Protein FAM65A (FAM65A), Homo sapiens

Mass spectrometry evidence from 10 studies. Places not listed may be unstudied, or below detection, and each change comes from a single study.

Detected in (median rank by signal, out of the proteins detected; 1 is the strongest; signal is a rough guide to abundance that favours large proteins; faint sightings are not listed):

* LM2 cells | no. 2000 of 7400 (1 study)
* osteoblasts | no. 3100 of 7100 (1 study)
* bone marrow mesenchymal stem cells | no. 3200 of 7100 (1 study)
* CHME3 cells | no. 2400 of 3800 (1 study)
* giant cell tumor of bone cells | no. 3300 of 7000 (1 study)
* iPSC-derived microglia | no. 3500 of 6500 (1 study)
* osteosarcoma cells | no. 4100 of 7100 (1 study)
* iPSC-derived astrocytes (Homo sapiens with JC polyomavirus) | no. 4600 of 7600 (1 study)

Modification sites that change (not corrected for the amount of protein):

* S1220 phosphorylation (A0A0A0MTL6): DYRK1A(WT)-SFB overexpression vs parental — human RPE-1 retinal pigment epithelial cells — 1.3× higher (n=4)
* S1220 phosphorylation (A0A0A0MTL6): kinase-dead DYRK1A(K188R)-SFB vs wild-type DYRK1A-SFB overexpression — human RPE-1 retinal pigment epithelial cells — 1.9× lower (n=4)
* S187 phosphorylation (A0A0A0MTL6): vvDD-IL2 vaccinia virus infection vs mock — human PANC-1 pancreatic carcinoma cells — 2.1× lower (n=4)
* S310 phosphorylation (H3BMG9): lapatinib (24 h) vs DMSO — human OE19 oesophageal adenocarcinoma cells — 2× higher (n=3)
* S42 phosphorylation (A0A0A0MTL6): SCF (8 min) vs untreated — human skin-derived mast cells cultured from skin — quantified only in SCF 8 min (n=3)
* S42 phosphorylation (H3BV02): 8 days vs 0 min of differentiation — human pluripotent stem cells differentiating into cerebral organoids — 1.5× higher (n=4)
* S727 phosphorylation (A0A0A0MTL6): SCF (8 min) vs untreated — human skin-derived mast cells cultured from skin — quantified only in SCF 8 min (n=3)
* S727 phosphorylation (A0A0A0MTL6): SCF (30 min) vs untreated — human skin-derived mast cells cultured from skin — quantified only in SCF 30 min (n=3)
* S727 phosphorylation (A0A0A0MTL6): SCF (8 min) vs untreated — human skin-derived mast cells cultured from foreskin tissue — quantified only in SCF 8 min (n=3)
* S727 phosphorylation (A0A0A0MTL6): SCF (30 min) vs untreated — human skin-derived mast cells cultured from foreskin tissue — quantified only in SCF 30 min (n=3)